## At5g66550, Maf-like protein in Arabidopsis thaliana

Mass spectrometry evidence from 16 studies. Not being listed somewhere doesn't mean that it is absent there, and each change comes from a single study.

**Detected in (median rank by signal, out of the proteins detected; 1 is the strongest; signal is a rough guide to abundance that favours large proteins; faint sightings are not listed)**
- seedling — rank 2200 of 6000 (6 studies, 1500 to 3100)
- rosette — rank 1500 of 2500 (1 study)
- leaf — rank 1800 of 3100 (5 studies, 1600 to 2400)
- whole plant — rank 3100 of 4800 (3 studies, 1500 to 3200)
- seed — rank 4600 of 7800 (1 study)

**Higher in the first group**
- Arabidopsis thaliana plants; carbon starvation vs control with carbon, in atg7 knockout: 1.6× (n=4)

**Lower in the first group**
- whole Arabidopsis thaliana plants; var1-1 mutant vs wild type, under cold stress at 12 °C: 1.9× (n=3)
- Arabidopsis thaliana plants; nitrogen starvation vs control with nitrogen, in atg5 knockout: 1.7× (n=4)